Proteome of wild-type Plasmodium falciparum NF54 gametocytes [1-339 of 2374]

Wild-type Plasmodium falciparum NF54 parasites were induced to form sexual stages (gametocytes), and heparin was added to block further growth of asexual blood stages. Cultures were harvested late in gametocyte development, and parasites were freed from their host red blood cells with saponin. The parasites were then lysed in a mild detergent buffer, and the cleared lysate was analysed. This wild-type line is the reference for studying Md1, a protein needed to set male sexual fate.

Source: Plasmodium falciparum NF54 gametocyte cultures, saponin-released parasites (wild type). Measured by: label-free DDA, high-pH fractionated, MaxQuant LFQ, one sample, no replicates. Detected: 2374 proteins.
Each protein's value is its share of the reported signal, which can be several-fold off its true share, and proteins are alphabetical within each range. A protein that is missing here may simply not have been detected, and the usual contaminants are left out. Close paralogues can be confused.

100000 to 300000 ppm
gene	protein
pfg27-25	Gamete antigen 27/25

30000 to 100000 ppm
symbol	protein
PF10_0084	Tubulin beta chain
PFI0180w	Tubulin alpha chain
Pfs16	Parasitophorous vacuole membrane protein S16

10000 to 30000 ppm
symbol	description
GAPDH	Glyceraldehyde-3-phosphate dehydrogenase
MAL7P1.171	EMP1-trafficking protein
OAT	Ornithine aminotransferase
PF3D7_1357000	Elongation factor 1-alpha
PF45/48	Gametocyte surface protein P45/48
PfLDH	L-lactate dehydrogenase

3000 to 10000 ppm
gene name	protein name
1-cyspxn	1-cys peroxiredoxin
14-3-3I	14-3-3 protein I
ALBA1	DNA/RNA-binding protein ALBA1
ENO	Enolase
FBPA	Fructose-bisphosphate aldolase
HOP	Hsp70-Hsp90 organising protein
MAL13P1.283	T-complex protein 1 subunit delta
mdv-1	Male development gene 1
PCNA1	Proliferating cell nuclear antigen 1
PF07_0029	Heat shock protein 90
PF08_0054	Heat shock protein 70
PF10_0210	2-deoxy-D-ribose 5-phosphate aldolase
PF10_0242	Exported protein 3
PF11_0208	Phosphoglycerate mutase
PF14_0122	Nuclear transport factor 2, putative
PF14_0164	Glutamate dehydrogenase
PF14_0630	Serine/threonine-protein phosphatase
PF3D7_0626700	ATPase
PFA_0460c	Tubulin-specific chaperone A
PFB0260w	26S proteasome regulatory subunit RPN1, putative
PfCyP19	Peptidyl-prolyl cis-trans isomerase
PFD1050w	Tubulin alpha chain
PFF0860c	Histone H2A
PFF1300w	Pyruvate kinase
PFI0875w	Heat shock protein 70
PFI0930c	Nucleosome assembly protein
PFL0185c	Nucleosome assembly protein
PFL1070c	Endoplasmin, putative
PfPDI-8	Protein disulfide-isomerase
PFS230	Gametocyte surface protein P230
PGK	Phosphoglycerate kinase
PMIII	Plasmepsin III
PMIV	Plasmepsin IV
SODB	Superoxide dismutase [Fe]
TPI	Triosephosphate isomerase
TPx1	Thioredoxin peroxidase 1

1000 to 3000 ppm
gene name	protein name
ACT1	Actin-1
ADA	Adenosine deaminase
ALBA4	DNA/RNA-binding protein ALBA4
ARF1	ADP-ribosylation factor 1
CCp2	LCCL domain-containing protein
ERC	Endoplasmic reticulum-resident calcium binding protein
GRX1	Glutaredoxin
GST	Glutathione S-transferase
H45	RNA helicase
INO1	Inositol-3-phosphate synthase 1
LAP	Leucine aminopeptidase
LAP1	LCCL/lectin adhesive-like protein 1
M18AAP	Aspartyl aminopeptidase
M1AAP	Aminopeptidase N
MAL13P1.270	Proteasome subunit alpha type
MAL13P1.540	Endoplasmic reticulum chaperone GRP170
MAL3P3.6	T-complex protein 1 subunit eta
MAL7P1.122	Obg-like ATPase 1
MAL7P1.202	Importin-7, putative
MAL8P1.142	Proteasome subunit beta
malate	L-lactate dehydrogenase
PCNA2	Proliferating cell nuclear antigen 2
pdx1	Pyridoxal 5'-phosphate synthase subunit Pdx1
PF07_0033	Heat shock protein 110
PF07_0089	Secreted ookinete protein, putative
PF08_0059	Histidine triad nucleotide-binding protein 1
PF10_0121	Hypoxanthine phosphoribosyltransferase
PF10_0340	Methionine--tRNA ligase
PF10_0366	ADP/ATP translocase
PF11_0037	PRESAN domain-containing protein
PF11_0065	40S ribosomal protein S4
PF11_0096	Casein kinase 2, alpha subunit
PF11_0142	Ubiquitin domain-containing protein DSK2, putative
PF11_0183	GTP-binding nuclear protein
PF11_0250	Ribonucloprotein
PF11_0292	Prefoldin subunit 5, putative
PF11_0313	60S acidic ribosomal protein P0
PF11_0314	26S protease regulatory subunit 6A, putative
PF11_0331	CCT-alpha
PF11_0351	Heat shock protein 70
PF11_0433	J domain-containing protein
PF13_0070	2-oxoisovalerate dehydrogenase subunit alpha
PF13_0272	Thioredoxin-related protein, putative
PF13_0282	Proteasome subunit alpha type
PF14_0053	Ribonucleoside-diphosphate reductase small chain, putative
PF14_0141	60S ribosomal protein L10, putative
PF14_0257	Acidic leucine-rich nuclear phosphoprotein 32-related protein
PF14_0290	PhIL1 interacting protein PIP2
PF14_0341	Glucose-6-phosphate isomerase
PF14_0359	HSP40, subfamily A
PF14_0448	40S ribosomal protein S5
PF14_0467	Gamete egress and sporozoite traversal protein, putative
PF14_0486	Elongation factor 2
PF14_0491	LCCL domain-containing protein
PF14_0520	6-phosphogluconate dehydrogenase, decarboxylating
PF14_0676	Proteasome subunit beta
PF3D7_1338100	26S proteasome regulatory subunit RPN3, putative
PF3D7_1338200	60S ribosomal protein L6, putative
PFA_0400c	Proteasome subunit beta
PFA_0520c	Chromatin assembly factor 1 protein WD40 domain, putative
PFC0360w	Activator of Hsp90 ATPase, putative
PFC0635c	Eukaryotic translation initiation factor 4E
PFC0745c	Proteasome subunit alpha type-3, putative
PFC0915w	ATP-dependent RNA helicase DDX6
PFD1055w	40S ribosomal protein S19
PFE0165w	Cofilin/actin-depolymerizing factor homolog 1
PFE0225w	2-oxoisovalerate dehydrogenase subunit beta, mitochondrial, putative
PFE0675c	Deoxyribodipyrimidine photo-lyase, putative
PFE1195w	Karyopherin beta
PFF0115c	Elongation factor G
PFF0430w	T-complex protein 1 subunit zeta
PFF0940c	Cell division cycle protein 48 homologue, putative
PFF1335c	Protein DJ-1
PFF1345w	Transportin
PFL0190w	Ubiquitin-conjugating enzyme E2
PFL0210c	Eukaryotic translation initiation factor 5A
PFL0280c	Tetratricopeptide repeat protein, putative
PFL0725w	Thioredoxin peroxidase 2
PFL1065c	Uncharacterized protein
PFL1170w	Polyadenylate-binding protein
PFL1270w	Haloacid dehalogenase-like hydrolase, putative
PFL1425w	T-complex protein 1 subunit gamma
PFL1825w	DUF4149 domain-containing protein
PFL2060c	Rab GDP dissociation inhibitor
PFL2405c	Osmiophilic body protein G377
PfRACK	Receptor for activated c kinase
PfTK	Transketolase
PMII	Plasmepsin II
PNP	Purine nucleoside phosphorylase
PP1	Serine/threonine-protein phosphatase
proRS	Proline--tRNA ligase
SBA1	HSP90 co-chaperone p23
SHMT	Serine hydroxymethyltransferase

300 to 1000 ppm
gene	name
ACS9	Acyl-CoA synthetase
ACT2	Actin-2
AK1	Adenylate kinase 1
ALBA3	Endonuclease ALBA3
APP	Aminopeptidase P
AQP	Aquaglyceroporin
ARG	Arginase
CCp1	LCCL domain-containing protein
CK1	Casein kinase I
CLAG9	Cytoadherence linked asexual protein 9
DHFR-TS	Bifunctional dihydrofolate reductase-thymidylate synthase
dyn1	Dynamin-like protein
FIKK9.6	Serine/threonine protein kinase, FIKK family
FLN	Falcilysin
GAP50	Glideosome-associated protein 50
GCalpha	Guanylate cyclase alpha
MAL13P1.284	Pyrroline-5-carboxylate reductase, putative
MAL13P1.303	RNA-binding protein, putative
MAL13P1.72	Uncharacterized protein
MAL3P3.19	Large ribosomal subunit protein P2
MAL3P6.3	Probable inorganic pyrophosphatase
MAL7P1.147	Ubiquitin carboxyl-terminal hydrolase, putative
MAL7P1.81	Eukaryotic translation initiation factor 3 subunit I
MAL8P1.125	Tyrosyl-tRNA synthetase
MAL8P1.128	Proteasome subunit alpha type-6, putative
MAL8P1.205	Plasmodium RESA N-terminal domain-containing protein
MAL8P1.95	NPL domain-containing protein
MDH	L-lactate dehydrogenase
MIF	Macrophage migration inhibitory factor
PDX2	Pyridoxal 5'-phosphate synthase subunit PDX2
PF07_0047	Putative cell division cycle ATPase
PF07_0054	Histone H2B
PF07_0073	Seryl-tRNA synthetase
PF07_0085	Apoptosis-inducing factor, putative
PF07_0112	Proteasome subunit alpha type
PF08_0049	U6 snRNA-associated Sm-like protein LSm3
PF08_0069	Importin subunit beta, putative
PF08_0087	Importin subunit alpha
PF08_0091	Uncharacterized protein
PF08_0096	ATP-dependent RNA helicase DBP1, putative
PF08_0109	26S proteasome regulatory subunit RPN10, putative
PF08_0132	Glutamate dehydrogenase, putative
PF10_0068	Single-strand telomeric DNA-binding protein GBP2, putative
PF10_0111	Proteasome subunit beta
PF10_0115	PRE-binding protein
PF10_0122	Phosphoglucomutase, putative
PF10_0153	Heat shock protein 60
PF10_0154	Ribonucleoside-diphosphate reductase small chain, putative
PF10_0174	26S proteasome regulatory subunit p55, putative
PF10_0272	60S ribosomal protein L3
PF10_0298	26S proteasome regulatory subunit RPN9, putative
PF10_0325	Haloacid dehalogenase-like hydrolase
PF11_0043	60S acidic ribosomal protein P1, putative
PF11_0048	Casein kinase II subunit beta
PF11_0055	Thioredoxin-like mero protein
PF11_0061	Histone H4
PF11_0062	Histone H2B
PF11_0069	Uncharacterized protein
PF11_0164	Peptidyl-prolyl cis-trans isomerase
PF11_0188	Heat shock protein 90, putative
PF11_0189	Insulinase, putative
PF11_0191	Nucleolar protein 56, putative
PF11_0224	Exported protein 1
PF11_0245	Translation elongation factor EF-1, subunit alpha, putative
PF11_0270	Threonyl-tRNA synthetase
PF11_0282	Deoxyuridine 5-triphosphate nucleotidohydrolase
PF11_0294	ATP-dependent 6-phosphofructokinase
PF11_0301	Spermidine synthase
PF11_0302	Parasitophorous vacuolar protein 1
PF11_0352	Protein disulfide isomerase
PF11_0392	Sox C-terminal domain-containing protein
PF11_0441a	Alpha/beta hydrolase, putative
PF11_0454	40S ribosomal protein S21
PF11_0485	ATP synthase subunit delta, mitochondrial, putative
PF13_0021	Small heat shock protein, putative
PF13_0033	26S protease regulatory subunit 10B, putative
PF13_0104	Uncharacterized protein
PF13_0129	60S ribosomal protein L6, putative
PF13_0143	Phosphoribosylpyrophosphate synthetase
PF13_0156	Proteasome subunit beta
PF13_0179	Isoleucyl-tRNA synthetase
PF13_0224	60S ribosomal protein L18a
PF13_0227	V-type proton ATPase subunit D, putative
PF13_0253	CTP:phosphoethanolamine cytidylyltransferase
PF13_0257	Glutamate--tRNA ligase
PF13_0262	Lysine--tRNA ligase
PF13_0268	60S ribosomal protein L17, putative
PF13_0324	Protein transport protein Sec24A
PF13_0346	Ubiquitin-60S ribosomal protein L40
PF13_0349	Nucleoside diphosphate kinase
PF14_0036	Serine/threonine protein phosphatase CPPED1, putative
PF14_0064	Vacuolar protein sorting-associated protein 29
PF14_0083	40S ribosomal protein S8
PF14_0096	CUGBP Elav-like family member 2, putative
PF14_0104	Protein-synthesizing GTPase
PF14_0131	Sperm-specific protein Don juan
PF14_0138	26S proteasome regulatory subunit RPN13, putative
PF14_0198	Diadenosine tetraphosphate synthetase
PF14_0231	60S ribosomal protein L7a
PF14_0241	Nascent polypeptide-associated complex subunit beta
PF14_0244	ABC transporter G family member 2
PF14_0246	Phosphoenolpyruvate carboxylase
PF14_0261	Proliferation-associated protein 2g4, putative
PF14_0287	PhIL1 interacting protein PIP3
PF14_0329	Mitochondrial acidic protein MAM33, putative
PF14_0352	Ribonucleoside-diphosphate reductase
PF14_0377	Vesicle-associated membrane protein, putative
PF14_0391	60S ribosomal protein L1, putative
PF14_0401	tRNA import protein tRIP
PF14_0421	1-acyl-sn-glycerol-3-phosphate acyltransferase, putative
PF14_0529	AP-1 complex subunit gamma, putative
PF14_0546	MA3 domain-containing protein, putative
PF14_0589	Valyl-tRNA synthetase
PF14_0593	GTP-binding protein, putative
PF14_0604	Fam-a protein
PF14_0620	Ribonuclease Z, putative
PF14_0627	40S ribosomal protein S3
PF14_0632	26S proteasome regulatory subunit RPN2, putative
PF14_0700	DnaJ protein, putative
PF14_0708	Uncharacterized protein
PF14_0716	Proteasome subunit alpha type-1, putative
PF14_0717	Trailer hitch homolog, putative
PF3D7_0512600	Ras-related protein Rab-1B
PF3D7_0513700	Secreted ookinete protein, putative
PF3D7_0516200	40S ribosomal protein S11
PF3D7_0518300	Proteasome subunit beta
PF3D7_0523000	Multidrug resistance protein 1
PF3D7_1322200	TOG domain-containing protein
PF3D7_1327300	Uncharacterized protein
PF3D7_1338300	Elongation factor 1-gamma, putative
PfACS10	Long-chain-fatty-acid--CoA ligase
PFA_0310c	Calcium-transporting ATPase
PFA_0445w	LCCL domain-containing protein
PFA_0480w	Phenylalanine--tRNA ligase
PFA_0675w	Exported protein family 1
PFB0525w	Asparagine--tRNA ligase
PFB0635w	T-complex protein 1 subunit theta
PFB0750w	Vacuolar protein sorting-associated protein 45
PFC0135c	Exportin-1, putative
PFC0170c	Dihydrolipoamide acetyltransferase component of pyruvate dehydrogenase complex
PFC0176c	Phosphatidylethanolamine-binding protein, putative
PFC0275w	Glycerol-3-phosphate dehydrogenase
PFC0285c	CCT-beta
PFC0430w	Phosphoglycerate mutase, putative
PFC0520w	26S proteasome regulatory subunit RPN12, putative
PFC0870w	Elongation factor 1-delta, putative
PFC0900w	CCT-epsilon
PFC0920w	Histone H2A
PFD0305c	Vacuolar proton pump subunit B
PFD0850c	Memo-like protein
PFD1035w	Steroid dehydrogenase, putative
PFD1110w	Glideosome associated protein with multiple membrane spans 2
PFD6	Probable prefoldin subunit 6
PFE0255w	Actin-like protein, putative
PFE0375w	Protein CAF40, putative
PFE0505w	Peptidyl-prolyl cis-trans isomerase
PFE0845c	60S ribosomal protein L2
PFE0865c	Serine/arginine-rich splicing factor 1
PFE1050w	Adenosylhomocysteinase
PFE1085w	DEAD box protein 1
PFE1155c	Mitochondrial-processing peptidase subunit alpha, putative
PFE1370w	Hsc70-interacting protein
PfEF-1beta	Elongation factor 1-beta
PFF0340c	Glutaredoxin-like protein
PFF0420c	Proteasome subunit alpha type-2, putative
PFF0425w	Uncharacterized protein
PFF0590c	Eukaryotic translation initiation factor 3 subunit L
PFF0815w	Malate:quinone oxidoreductase
PFF1050w	Nascent polypeptide-associated complex subunit alpha, putative
PFF1155w	Phosphotransferase
PfGSK-3	Glycogen synthase kinase 3
PFI0195c	GTPase-activating protein, putative
PFI0235w	Replication protein A1, small
PFI0490c	Exportin-7, putative
PFI0630w	26S proteasome regulatory subunit RPN8, putative
PFI0755c	Probable ATP-dependent 6-phosphofructokinase
PFI0925w	Gamma-ECS
PFI1110w	Glutamine synthetase, putative
PFI1435w	RNA-binding protein, putative
PFI1625c	Mitochondrial-processing peptidase subunit beta, putative
PFL0110c	Mitochondrial phosphate carrier protein
PFL0275w	Zinc finger protein, putative
PFL0865w	PPPDE peptidase domain-containing protein, putative
PFL0915c	Secreted ookinete protein, putative
PFL0930w	Clathrin heavy chain
PFL1245w	Ubiquitin-activating enzyme E1
PFL1550w	Dihydrolipoyl dehydrogenase
PFL1725w	ATP synthase subunit beta
PFL1845c	Calcyclin-binding protein
Pfn	Profilin
PMI	Plasmepsin I
PMT	Phosphoethanolamine N-methyltransferase
Q1RMK2	Contaminant: IGHM protein Release 14.9/39.9 03-Mar-2009
RPS12	Small ribosomal subunit protein eS12
RPS2	Small ribosomal subunit protein uS2
sar1	Small GTP-binding protein sar1
TCTP	Translationally-controlled tumor protein homolog
UAP56	ATP-dependent RNA helicase UAP56
UCHL3	Ubiquitin carboxyl-terminal hydrolase UCHL3
vapA	V-type proton ATPase catalytic subunit A

Gametocyte-specific proteins rank high, including Pfg27, the vacuole membrane protein Pfs16, and the surface proteins P45/48 and P230, alongside tubulins and glycolytic enzymes such as GAPDH and lactate dehydrogenase. Only detergent-soluble material remaining after centrifugation was analysed, so insoluble structures may be under-represented. The cultures hold a mix of male and female gametocytes and may contain some remaining asexual parasites.